Protein content of human iPSC-derived neural progenitor cells (rows 1–307 of 2155)

Neural progenitor cells were derived from human induced pluripotent stem cells, and whole-cell lysates were analysed by label-free mass spectrometry. The cells come from two lines used in a study of translational control in neural development and Rett syndrome, and both lines are pooled here.

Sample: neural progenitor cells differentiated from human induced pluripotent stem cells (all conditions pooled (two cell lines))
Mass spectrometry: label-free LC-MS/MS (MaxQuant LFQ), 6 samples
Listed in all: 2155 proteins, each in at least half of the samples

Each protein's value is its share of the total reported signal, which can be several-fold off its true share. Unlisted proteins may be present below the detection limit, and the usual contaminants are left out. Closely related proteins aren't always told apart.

1. Vimentin (VIM): 12%
2. Actin, cytoplasmic 1 (ACTB): 6%
3. Histone H4 (H4C1): 3.9%
4. Histone H2B type 2-E (H2BC21/H2BC3/H2BC17/…): 2.9%
5. Histone H2A type 1-C (H2AC6/H2AC25/H2AC4): 2.7%
6. Tubulin alpha-1B chain (TUBA1B): 2.3%
7. Histone H3.1 (H3C1/H3-4): 1.8%
8. Tubulin beta-4B chain (TUBB4B): 1.6%
9. Heat shock protein HSP 90-beta (HSP90AB1): 1.2%
10. Alpha-enolase (ENO1): 1.1%
11. Fatty acid-binding protein, brain (FABP7): 1.1%
12. Heat shock cognate 71 kDa protein (HSPA8): 1%
13. Elongation factor 1-alpha 1 (EEF1A1/EEF1A1P5): 0.93%
14. Glyceraldehyde-3-phosphate dehydrogenase (GAPDH): 0.9%
15. Peptidyl-prolyl cis-trans isomerase A (PPIA): 0.89%
16. Creatine kinase B-type (CKB): 0.85%
17. Nestin (NES): 0.83%
18. Cofilin-1 (CFL1): 0.79%
19. Heterogeneous nuclear ribonucleoproteins A2/B1 (HNRNPA2B1): 0.73%
20. Pyruvate kinase PKM (PKM): 0.67%
21. Histone H2A type 1-J (H2AC14/H2AC12/H2AJ/…): 0.61%
22. Heterogeneous nuclear ribonucleoprotein A1 (HNRNPA1/HNRNPA1L2): 0.59%
23. Heterogeneous nuclear ribonucleoprotein K (HNRNPK): 0.56%
24. Myosin-10 (MYH10): 0.56%
25. Triosephosphate isomerase (TPI1): 0.56%
26. Endoplasmic reticulum chaperone BiP (HSPA5): 0.55%
27. Filamin-A (FLNA): 0.53%
28. Tubulin beta-2B chain (TUBB2B): 0.53%
29. Endoplasmin (HSP90B1): 0.53%
30. Thymosin beta-4 (TMSB4X): 0.52%
31. 60 kDa heat shock protein, mitochondrial (HSPD1): 0.51%
32. Nucleolin (NCL): 0.48%
33. Dihydropyrimidinase-related protein 2 (DPYSL2): 0.48%
34. Heat shock protein HSP 90-alpha (HSP90AA1): 0.45%
35. Non-POU domain-containing octamer-binding protein (NONO): 0.45%
36. Elongation factor 2 (EEF2): 0.43%
37. Calmodulin (CALM2): 0.42%
38. 14-3-3 protein zeta/delta (YWHAZ): 0.41%
39. Histone H1.2 (H1-2): 0.41%
40. Histone H2B type 1-M (H2BC14/H2BC15/H2BC9/…): 0.41%
41. Tubulin alpha-1A chain (TUBA1A/TUBA3E): 0.4%
42. Tropomyosin alpha-4 chain (TPM4): 0.4%
43. ATP synthase F(1) complex subunit alpha, mitochondrial (ATP5F1A): 0.39%
44. Tubulin beta chain (TUBB): 0.38%
45. 14-3-3 protein epsilon (YWHAE): 0.38%
46. Heterogeneous nuclear ribonucleoprotein D0 (HNRNPD): 0.38%
47. Protein disulfide-isomerase A3 (PDIA3): 0.37%
48. Heterogeneous nuclear ribonucleoproteins C1/C2 (HNRNPC): 0.37%
49. ATP synthase F(1) complex subunit beta, mitochondrial (ATP5F1B): 0.36%
50. Lamin-B1 (LMNB1): 0.34%
51. Fatty acid synthase (FASN): 0.34%
52. Heterogeneous nuclear ribonucleoprotein U (HNRNPU): 0.33%
53. Ubiquitin-like modifier-activating enzyme 1 (UBA1): 0.33%
54. Stathmin (STMN1): 0.32%
55. Coactosin-like protein (COTL1): 0.3%
56. Phosphoglycerate kinase 1 (PGK1): 0.29%
57. Transitional endoplasmic reticulum ATPase (VCP): 0.27%
58. Moesin (MSN): 0.27%
59. Microtubule-associated protein 1B (MAP1B): 0.26%
60. 10 kDa heat shock protein, mitochondrial (HSPE1): 0.26%
61. Peroxiredoxin-1 (PRDX1): 0.26%
62. Annexin A2 (ANXA2/ANXA2P2): 0.26%
63. L-lactate dehydrogenase B chain (LDHB): 0.26%
64. Myosin-9 (MYH9): 0.26%
65. Sorcin (SRI): 0.25%
66. Serpin H1 (SERPINH1): 0.25%
67. Heterogeneous nuclear ribonucleoprotein H (HNRNPH1): 0.24%
68. Fructose-bisphosphate aldolase A (ALDOA): 0.24%
69. Splicing factor, proline- and glutamine-rich (SFPQ): 0.24%
70. GTP-binding nuclear protein Ran (RAN): 0.23%
71. Phosphoglycerate mutase 1 (PGAM1): 0.23%
72. Profilin-1 (PFN1): 0.22%
73. Protein SET (SET/SETSIP): 0.22%
74. Peroxiredoxin-2 (PRDX2): 0.22%
75. Transketolase (TKT): 0.21%
76. Alpha-actinin-4 (ACTN4): 0.21%
77. Eukaryotic initiation factor 4A-I (EIF4A1): 0.21%
78. Matrin-3 (MATR3): 0.2%
79. Protein disulfide-isomerase A6 (PDIA6): 0.2%
80. Heterogeneous nuclear ribonucleoprotein M (HNRNPM): 0.2%
81. Clathrin heavy chain 1 (CLTC): 0.2%
82. 14-3-3 protein gamma (YWHAG): 0.19%
83. Heterogeneous nuclear ribonucleoprotein R (HNRNPR): 0.19%
84. Cytoplasmic dynein 1 heavy chain 1 (DYNC1H1): 0.19%
85. Heterogeneous nuclear ribonucleoprotein A3 (HNRNPA3): 0.19%
86. Annexin A5 (ANXA5): 0.19%
87. Protein disulfide-isomerase (P4HB): 0.18%
88. Calreticulin (CALR): 0.18%
89. Chloride intracellular channel protein 1 (CLIC1): 0.18%
90. Histone H3.2 (H3C15): 0.17%
91. X-ray repair cross-complementing protein 6 (XRCC6): 0.17%
92. Ubiquitin-ribosomal protein eS31 fusion protein (RPS27A): 0.17%
93. Small ribosomal subunit protein eS8 (RPS8): 0.17%
94. RNA-binding motif protein, X chromosome (RBMX): 0.16%
95. Cellular retinoic acid-binding protein 1 (CRABP1): 0.16%
96. T-complex protein 1 subunit beta (CCT2): 0.16%
97. T-complex protein 1 subunit zeta (CCT6A): 0.16%
98. High mobility group protein B1 (HMGB1/HMGB1P1): 0.16%
99. 14-3-3 protein theta (YWHAQ): 0.16%
100. Nucleophosmin (NPM1): 0.16%
101. Transcription intermediary factor 1-beta (TRIM28): 0.16%
102. Rab GDP dissociation inhibitor alpha (GDI1): 0.16%
103. Myosin light polypeptide 6 (MYL6): 0.15%
104. Isocitrate dehydrogenase [NADP] cytoplasmic (IDH1): 0.15%
105. Polypyrimidine tract-binding protein 1 (PTBP1): 0.15%
106. X-ray repair cross-complementing protein 5 (XRCC5): 0.15%
107. 6-phosphogluconate dehydrogenase, decarboxylating (PGD): 0.14%
108. Nucleoside diphosphate kinase B (NME2/NME2P1): 0.14%
109. Fascin (FSCN1): 0.14%
110. Small ribosomal subunit protein eS7 (RPS7): 0.14%
111. Malate dehydrogenase, mitochondrial (MDH2): 0.14%
112. Dihydropyrimidinase-related protein 1 (CRMP1): 0.14%
113. Glutathione S-transferase P (GSTP1): 0.13%
114. Calnexin (CANX): 0.13%
115. Phosphatidylethanolamine-binding protein 1 (PEBP1): 0.13%
116. Small ribosomal subunit protein eS1 (RPS3A): 0.13%
117. Lactoylglutathione lyase (GLO1): 0.13%
118. Neutral alpha-glucosidase AB (GANAB): 0.13%
119. Insulin-like growth factor 2 mRNA-binding protein 1 (IGF2BP1): 0.13%
120. Stress-induced-phosphoprotein 1 (STIP1): 0.13%
121. Serine/arginine-rich splicing factor 3 (SRSF3): 0.13%
122. Poly [ADP-ribose] polymerase 1 (PARP1): 0.13%
123. Non-selective voltage-gated ion channel VDAC1 (VDAC1): 0.12%
124. Protein disulfide-isomerase A4 (PDIA4): 0.12%
125. ATP-dependent RNA helicase A (DHX9): 0.12%
126. Exportin-2 (CSE1L): 0.12%
127. Elongation factor 1-gamma (EEF1G): 0.12%
128. Small ribosomal subunit protein uS2 (RPSA): 0.12%
129. Nucleosome assembly protein 1-like 1 (NAP1L1): 0.12%
130. Prosaposin (PSAP): 0.12%
131. Heterogeneous nuclear ribonucleoprotein L (HNRNPL): 0.11%
132. Small ribosomal subunit protein uS3 (RPS3): 0.11%
133. Tubulin beta-3 chain (TUBB3): 0.11%
134. Far upstream element-binding protein 1 (FUBP1): 0.11%
135. Peroxiredoxin-6 (PRDX6): 0.11%
136. T-complex protein 1 subunit gamma (CCT3): 0.11%
137. Probable ATP-dependent RNA helicase DDX17 (DDX17): 0.11%
138. T-complex protein 1 subunit theta (CCT8): 0.11%
139. Interleukin enhancer-binding factor 3 (ILF3): 0.11%
140. Spectrin alpha chain, non-erythrocytic 1 (SPTAN1): 0.11%
141. Calponin-3 (CNN3): 0.11%
142. Dihydropyrimidinase-related protein 5 (DPYSL5): 0.11%
143. Stress-70 protein, mitochondrial (HSPA9): 0.11%
144. Nuclear autoantigenic sperm protein (NASP): 0.1%
145. T-complex protein 1 subunit alpha (TCP1): 0.1%
146. Heterogeneous nuclear ribonucleoprotein A/B (HNRNPAB): 0.1%
147. DNA-dependent protein kinase catalytic subunit (PRKDC): 0.1%
148. Isocitrate dehydrogenase [NADP], mitochondrial (IDH2): 0.1%
149. Cytoskeleton-associated protein 4 (CKAP4): 0.099%
150. Histone H2A.V (H2AZ2/H2AZ1): 0.097%
151. Lupus La protein (SSB): 0.096%
152. Small ribosomal subunit protein RACK1 (RACK1): 0.096%
153. Prohibitin 1 (PHB1): 0.096%
154. Polyadenylate-binding protein 1 (PABPC1/PABPC3): 0.096%
155. Ezrin (EZR): 0.096%
156. Heat shock 70 kDa protein 4 (HSPA4): 0.094%
157. Bifunctional phosphoribosylaminoimidazole carboxylase/phosphoribosylaminoimidazole succinocarboxamide synthetase (PAICS): 0.093%
158. Core histone macro-H2A.1 (MACROH2A1): 0.092%
159. T-complex protein 1 subunit epsilon (CCT5): 0.091%
160. Non-selective voltage-gated ion channel VDAC2 (VDAC2): 0.091%
161. Vinculin (VCL): 0.091%
162. Acidic leucine-rich nuclear phosphoprotein 32 family member A (ANP32A): 0.091%
163. Glutaredoxin-3 (GLRX3): 0.09%
164. Importin subunit beta-1 (KPNB1): 0.09%
165. Plectin (PLEC): 0.089%
166. Spliceosome RNA helicase DDX39B (DDX39B): 0.089%
167. Large ribosomal subunit protein uL4 (RPL4): 0.088%
168. Small ribosomal subunit protein uS15 (RPS13): 0.088%
169. Actin, alpha cardiac muscle 1 (ACTC1/ACTA1/ACTG2): 0.086%
170. ADP/ATP translocase 3 (SLC25A6): 0.086%
171. Serine/arginine-rich splicing factor 1 (SRSF1): 0.086%
172. Peptidyl-prolyl cis-trans isomerase B (PPIB): 0.084%
173. Histone H3.3 (H3-3A): 0.084%
174. Poly(rC)-binding protein 1 (PCBP1): 0.084%
175. Far upstream element-binding protein 2 (KHSRP): 0.083%
176. RNA-binding protein FUS (FUS): 0.083%
177. Serine/threonine-protein phosphatase 2A 65 kDa regulatory subunit A alpha isoform (PPP2R1A): 0.083%
178. Probable ATP-dependent RNA helicase DDX5 (DDX5): 0.083%
179. T-complex protein 1 subunit eta (CCT7): 0.083%
180. Nucleosome assembly protein 1-like 4 (NAP1L4): 0.083%
181. Guanine nucleotide-binding protein G(I)/G(S)/G(T) subunit beta-1 (GNB1): 0.083%
182. D-3-phosphoglycerate dehydrogenase (PHGDH): 0.082%
183. Large ribosomal subunit protein uL30 (RPL7): 0.081%
184. T-complex protein 1 subunit delta (CCT4): 0.081%
185. Large ribosomal subunit protein eL8 (RPL7A): 0.081%
186. Ubiquitin carboxyl-terminal hydrolase isozyme L1 (UCHL1): 0.08%
187. Small ribosomal subunit protein uS5 (RPS2): 0.08%
188. Septin-2 (SEPTIN2): 0.08%
189. Heterogeneous nuclear ribonucleoprotein Q (SYNCRIP): 0.079%
190. Large ribosomal subunit protein uL10 (RPLP0): 0.079%
191. Annexin A1 (ANXA1): 0.079%
192. Serine/arginine-rich splicing factor 7 (SRSF7): 0.079%
193. Large ribosomal subunit protein eL6 (RPL6): 0.078%
194. Calumenin (CALU): 0.078%
195. Histone H1.5 (H1-5): 0.077%
196. Hypoxia up-regulated protein 1 (HYOU1): 0.077%
197. Parkinson disease protein 7 (PARK7): 0.076%
198. Hsc70-interacting protein (ST13/ST13P5/ST13P4): 0.076%
199. Heterogeneous nuclear ribonucleoprotein D-like (HNRNPDL): 0.075%
200. Lamin-B2 (LMNB2): 0.075%
201. Transgelin (TAGLN): 0.075%
202. Tropomyosin alpha-3 chain (TPM3): 0.075%
203. Microtubule-associated protein RP/EB family member 1 (MAPRE1): 0.075%
204. Heterogeneous nuclear ribonucleoprotein H3 (HNRNPH3): 0.074%
205. Rho GDP-dissociation inhibitor 1 (ARHGDIA): 0.074%
206. Adenylyl cyclase-associated protein 1 (CAP1): 0.072%
207. Ran-specific GTPase-activating protein (RANBP1): 0.071%
208. Small ribosomal subunit protein eS6 (RPS6): 0.071%
209. Hydroxymethylglutaryl-CoA synthase, cytoplasmic (HMGCS1): 0.07%
210. Interleukin enhancer-binding factor 2 (ILF2): 0.07%
211. Large ribosomal subunit protein P1 (RPLP1): 0.07%
212. Myosin regulatory light chain 12A (MYL12A/MYL12B): 0.07%
213. Prothymosin alpha (PTMA): 0.07%
214. Small ribosomal subunit protein uS7 (RPS5): 0.07%
215. THO complex subunit 4 (ALYREF): 0.069%
216. Large ribosomal subunit protein uL3 (RPL3): 0.069%
217. Elongation factor 1-delta (EEF1D): 0.069%
218. Spectrin beta chain, non-erythrocytic 1 (SPTBN1): 0.068%
219. Macrophage migration inhibitory factor (MIF): 0.067%
220. Small ribosomal subunit protein eS4, X isoform (RPS4X): 0.067%
221. ELAV-like protein 1 (ELAVL1): 0.067%
222. Histone H3-7 (H3-7): 0.066%
223. Tubulin-specific chaperone A (TBCA): 0.066%
224. Dihydropyrimidinase-related protein 3 (DPYSL3): 0.065%
225. Large ribosomal subunit protein eL13 (RPL13): 0.064%
226. Putative hydrolase DDAH2 (DDAH2): 0.064%
227. Malate dehydrogenase, cytoplasmic (MDH1): 0.064%
228. Rab GDP dissociation inhibitor beta (GDI2): 0.064%
229. Prohibitin-2 (PHB2): 0.064%
230. Chromobox protein homolog 3 (CBX3): 0.064%
231. Drebrin (DBN1): 0.064%
232. Small ribosomal subunit protein eS12 (RPS12): 0.064%
233. Superoxide dismutase [Cu-Zn] (SOD1): 0.063%
234. Small ribosomal subunit protein uS13 (RPS18): 0.063%
235. Heterogeneous nuclear ribonucleoprotein A0 (HNRNPA0): 0.062%
236. Small nuclear ribonucleoprotein Sm D1 (SNRPD1): 0.062%
237. F-actin-capping protein subunit beta (CAPZB): 0.061%
238. Large ribosomal subunit protein eL22 (RPL22): 0.061%
239. Heat shock 70 kDa protein 6 (HSPA6/HSPA7): 0.061%
240. Heat shock 70 kDa protein 1A (HSPA1A): 0.061%
241. Elongation factor 1-beta (EEF1B2): 0.06%
242. Small ribosomal subunit protein eS19 (RPS19): 0.059%
243. Poly(rC)-binding protein 2 (PCBP2): 0.059%
244. Coronin-1C (CORO1C): 0.058%
245. Glucosidase 2 subunit beta (PRKCSH): 0.058%
246. Small ribosomal subunit protein uS17 (RPS11): 0.058%
247. PC4 and SFRS1-interacting protein (PSIP1): 0.058%
248. Dolichyl-diphosphooligosaccharide--protein glycosyltransferase subunit 1 (RPN1): 0.057%
249. Large ribosomal subunit protein P2 (RPLP2): 0.057%
250. Tubulin beta-2A chain (TUBB2A): 0.057%
251. Small ubiquitin-related modifier 2 (SUMO2): 0.057%
252. Reticulocalbin-2 (RCN2): 0.057%
253. Fatty acid-binding protein 5 (FABP5): 0.056%
254. 14 kDa phosphohistidine phosphatase (PHPT1): 0.056%
255. Eukaryotic translation initiation factor 5A-1 (EIF5A/EIF5AL1): 0.055%
256. Small nuclear ribonucleoprotein Sm D3 (SNRPD3): 0.054%
257. ATP-dependent RNA helicase DDX3X (DDX3X/DDX3Y): 0.053%
258. 26S proteasome regulatory subunit 6B (PSMC4): 0.053%
259. Lamina-associated polypeptide 2, isoforms beta/gamma (TMPO): 0.053%
260. Adenosylhomocysteinase (AHCY): 0.053%
261. Reticulocalbin-1 (RCN1): 0.052%
262. Acetyl-CoA acetyltransferase, cytosolic (ACAT2): 0.052%
263. Peroxiredoxin-5, mitochondrial (PRDX5): 0.052%
264. Small ribosomal subunit protein eS25 (RPS25): 0.051%
265. Large ribosomal subunit protein uL22 (RPL17): 0.051%
266. Large ribosomal subunit protein uL6 (RPL9): 0.05%
267. Calcyclin-binding protein (CACYBP): 0.05%
268. Importin-5 (IPO5): 0.049%
269. Small ribosomal subunit protein uS10 (RPS20): 0.049%
270. Alpha-actinin-1 (ACTN1): 0.049%
271. Large ribosomal subunit protein uL11 (RPL12): 0.048%
272. Elongation factor Tu, mitochondrial (TUFM): 0.048%
273. Glutamate dehydrogenase 1, mitochondrial (GLUD1/GLUD2): 0.048%
274. Translationally-controlled tumor protein (TPT1): 0.048%
275. Large ribosomal subunit protein uL18 (RPL5): 0.048%
276. Staphylococcal nuclease domain-containing protein 1 (SND1): 0.047%
277. Proteasome subunit alpha type-1 (PSMA1): 0.047%
278. Transformer-2 protein homolog beta (TRA2B): 0.047%
279. Gelsolin (GSN): 0.046%
280. Histone-binding protein RBBP7 (RBBP7): 0.046%
281. Nesprin-1 (SYNE1): 0.045%
282. ATP-citrate synthase (ACLY): 0.045%
283. Hepatoma-derived growth factor (HDGF): 0.045%
284. 14-3-3 protein eta (YWHAH): 0.045%
285. Small ribosomal subunit protein uS11 (RPS14): 0.045%
286. Serine/arginine-rich splicing factor 2 (SRSF2): 0.044%
287. WD repeat-containing protein 1 (WDR1): 0.044%
288. Small ribosomal subunit protein uS4 (RPS9): 0.044%
289. Large ribosomal subunit protein eL15 (RPL15): 0.044%
290. GPI inositol-deacylase (PGAP1): 0.044%
291. Prelamin-A/C (LMNA): 0.044%
292. Tropomyosin alpha-1 chain (TPM1): 0.044%
293. Large ribosomal subunit protein uL15 (RPL27A): 0.043%
294. RNA transcription, translation and transport factor protein (RTRAF): 0.043%
295. Thymosin beta-10 (TMSB10): 0.043%
296. Nascent polypeptide-associated complex subunit alpha (NACA): 0.043%
297. Talin-1 (TLN1): 0.043%
298. Protein RCC2 (RCC2): 0.043%
299. Platelet-activating factor acetylhydrolase IB subunit alpha1 (PAFAH1B3): 0.043%
300. Septin-7 (SEPTIN7): 0.043%
301. Parathymosin (PTMS): 0.042%
302. Microtubule-associated protein 4 (MAP4): 0.042%
303. Small ribosomal subunit protein uS9 (RPS16): 0.042%
304. Guanine nucleotide-binding protein G(i) subunit alpha-2 (GNAI2): 0.042%
305. Heat shock protein 105 kDa (HSPH1): 0.042%
306. Serine/threonine-protein phosphatase PP1-beta catalytic subunit (PPP1CB): 0.041%
307. Splicing factor 3B subunit 3 (SF3B3): 0.041%

Vimentin is the most abundant protein in this material. Nestin and brain fatty acid-binding protein (FABP7) also rank highly, and all three are classic markers of neural progenitor and radial glia-like cells. Creatine kinase B and the brain tubulin TUBB2B point to the neural lineage as well. The six replicates come from only two cell lines, so they are repeat cultures rather than six independent individuals.